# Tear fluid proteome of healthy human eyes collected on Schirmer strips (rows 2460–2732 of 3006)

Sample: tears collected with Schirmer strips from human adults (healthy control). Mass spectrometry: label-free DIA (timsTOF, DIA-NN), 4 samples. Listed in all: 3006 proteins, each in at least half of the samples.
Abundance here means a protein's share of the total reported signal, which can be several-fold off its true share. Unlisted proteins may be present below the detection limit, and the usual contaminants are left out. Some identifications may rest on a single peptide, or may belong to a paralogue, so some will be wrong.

rank	symbol	abundance (ppm)
2460	ADISSP	11
2461	YBX3	11
2462	SDSL	11
2463	PXN	11
2464	KIAA0319L	11
2465	NPDC1	11
2466	BPIFB2	11
2467	DRG1	11
2468	RANGAP1	11
2469	TTC1	11
2470	EML3	11
2471	SYNGR2	11
2472	GOLPH3L	11
2473	DDX60	11
2474	TJP1	11
2475	SEMA4B	11
2476	CCDC88B	11
2477	HNRNPH3	11
2478	ARAF	11
2479	ARMC1	11
2480	EEF1A2	11
2481	TBC1D15	11
2482	ILK	11
2483	IFITM1	11
2484	SORBS3	11
2485	TCAF2	11
2486	NUDCD3	11
2487	PRKAR1A	11
2488	IFIH1	11
2489	SYPL1	11
2490	ST6GALNAC6	11
2491	OARD1	11
2492	CLIC4	11
2493	MANF	11
2494	GP2	11
2495	ATG16L1	11
2496	PDE6D	11
2497	MT-CO2	11
2498	SQOR	11
2499	PRPS1	11
2500	PLEKHA1	11
2501	TMEM59	11
2502	TRAPPC12	11
2503	TBCD	11
2504	BABAM1	11
2505	ENTPD6	11
2506	GALNS	11
2507	TAB1	11
2508	DCN	11
2509	TIGAR	11
2510	CLIC5	11
2511	SNAPIN	11
2512	TUBB3	11
2513	CRP	10
2514	EXOC4	10
2515	PABPC4	10
2516	CRYBG1	10
2517	SCRN3	10
2518	LTBP1	10
2519	CCDC25	10
2520	WDR44	10
2521	MAP2K4	10
2522	C6orf132	10
2523	TBC1D22A	10
2524	MINDY1	10
2525	HSPA9	10
2526	DNAJB11	10
2527	CTBP1	10
2528	COMMD4	10
2529	PHKB	10
2530	ZFAND1	10
2531	VNN2	10
2532	ALOX5	10
2533	ACBD3	10
2534	PARP4	10
2535	ELN	10
2536	TMED10	10
2537	TFF3	10
2538	H2AZ1	10
2539	GSK3A	10
2540	NAA10	10
2541	SMOC1	10
2542	NBEAL2	10
2543	PRKDC	10
2544	HMGB3	10
2545	BAG5	10
2546	OGA	10
2547	MMP2	10
2548	BPI	10
2549	ANKMY2	10
2550	HOMER2	10
2551	PCSK1N	10
2552	TRMT112	10
2553	HSPBP1	10
2554	CCDC22	10
2555	PPM1H	9.9
2556	TMEM263	9.9
2557	ARHGEF37	9.9
2558	APCDD1L	9.9
2559	DPYSL2	9.9
2560	AEBP1	9.9
2561	KHDRBS1	9.9
2562	HNRNPA0	9.9
2563	LBR	9.8
2564	VAPB	9.8
2565	MAN2C1	9.8
2566	EFL1	9.8
2567	GRK2	9.8
2568	UAP1L1	9.8
2569	PTPRK	9.8
2570	NUBP2	9.8
2571	ILF2	9.8
2572	DLD	9.8
2573	ARHGAP18	9.7
2574	POLR2B	9.7
2575	FPGT	9.7
2576	VSIG10L	9.7
2577	STX7	9.7
2578	NCK2	9.6
2579	EDF1	9.6
2580	GBP7	9.6
2581	POLR1C	9.6
2582	ITPKC	9.6
2583	TMPO	9.6
2584	SLC5A8	9.6
2585	ARL2	9.6
2586	CDC42BPB	9.5
2587	DCTN6	9.5
2588	SKIC3	9.5
2589	DIABLO	9.5
2590	HECTD3	9.5
2591	STMN1	9.5
2592	PLCG2	9.4
2593	DPP9	9.4
2594	REL	9.4
2595	EPN1	9.4
2596	KIT	9.4
2597	CNPY2	9.4
2598	PARP9	9.4
2599	PPP6R3	9.4
2600	EXOC5	9.4
2601	COX4I1	9.4
2602	AGO1	9.4
2603	CFP	9.4
2604	BRCC3	9.3
2605	LCAT	9.3
2606	CIAO3	9.3
2607	ARHGEF6	9.3
2608	UBE2O	9.3
2609	PPP2R5C	9.3
2610	PAK1	9.3
2611	ARR3	9.3
2612	RALY	9.3
2613	MGST2	9.2
2614	GSTM1	9.2
2615	SCARB2	9.2
2616	DECR1	9.2
2617	ENDOU	9.2
2618	MAB21L4	9.2
2619	PRELP	9.2
2620	IDI1	9.2
2621	NCF1	9.2
2622	ACAP2	9.2
2623	BPIFB1	9.2
2624	VPS35L	9.2
2625	NOSTRIN	9.1
2626	DSG3	9.1
2627	PCNP	9.1
2628	TMPRSS11D	9.1
2629	ARAP1	9.1
2630	CRADD	9.1
2631	TMED9	9.1
2632	UBE4A	9.1
2633	PKN2	9
2634	TOM1L1	9
2635	RALGAPA2	9
2636	NUDT14	9
2637	SOSTDC1	9
2638	REEP5	9
2639	PAWR	9
2640	ACSL1	9
2641	ACOT2	9
2642	ERAP2	9
2643	SNX8	8.9
2644	PRSS27	8.9
2645	ARHGEF1	8.9
2646	HTT	8.9
2647	SPON1	8.9
2648	CHIT1	8.9
2649	TUFM	8.8
2650	DNAJC7	8.8
2651	STXBP3	8.8
2652	IDH2	8.8
2653	FCGR3B	8.8
2654	FGGY	8.8
2655	CD81	8.8
2656	LEG1	8.8
2657	DAPP1	8.7
2658	CAPN13	8.7
2659	KLK9	8.7
2660	SELENOM	8.6
2661	ANP32E	8.6
2662	NUB1	8.6
2663	C1QBP	8.6
2664	NHERF2	8.6
2665	SH3KBP1	8.6
2666	SCFD1	8.6
2667	FLOT1	8.6
2668	ATP5MF	8.5
2669	PPP2R5A	8.5
2670	VDAC1	8.5
2671	MUC21	8.5
2672	FAM107B	8.5
2673	SCYL2	8.5
2674	IL34	8.5
2675	MGAM	8.4
2676	C16orf89	8.4
2677	HMBS	8.4
2678	HNRNPR	8.4
2679	CLDN7	8.4
2680	MAPKAPK2	8.4
2681	PIN4	8.4
2682	XIAP	8.3
2683	GBF1	8.3
2684	DNASE1L2	8.3
2685	ZC3HAV1	8.3
2686	OSGEP	8.3
2687	RRAGC	8.3
2688	DNAJC9	8.3
2689	RAB8B	8.2
2690	ST3GAL4	8.2
2691	EPHB4	8.2
2692	SRP54	8.2
2693	STX3	8.1
2694	SEC24B	8.1
2695	OSBPL2	8.1
2696	TBC1D2	8.1
2697	ARRDC1	8.1
2698	ITGA2	8.1
2699	IGHV3-11	8.1
2700	PSME3	8.1
2701	SUMO1P1	8.1
2702	GRAMD1C	8.1
2703	ITM2B	8.1
2704	PROC	8.1
2705	FNBP1	8
2706	GDA	8
2707	DNAJC13	8
2708	RPRD1B	8
2709	HCLS1	8
2710	IGF2	8
2711	MTHFR	8
2712	RBMXL3	8
2713	ASPG	8
2714	CHAD	8
2715	SGSM3	7.9
2716	ELMO3	7.9
2717	GPC1	7.9
2718	GET4	7.9
2719	UEVLD	7.9
2720	MYO1F	7.8
2721	ITGBL1	7.8
2722	PHYKPL	7.8
2723	HNRNPUL1	7.8
2724	GALNTL6	7.7
2725	STIM1	7.7
2726	PRNP	7.7
2727	PURB	7.7
2728	BIN2	7.7
2729	APBB1IP	7.7
2730	GALNT16	7.7
2731	HP1BP3	7.6
2732	TCEA1	7.6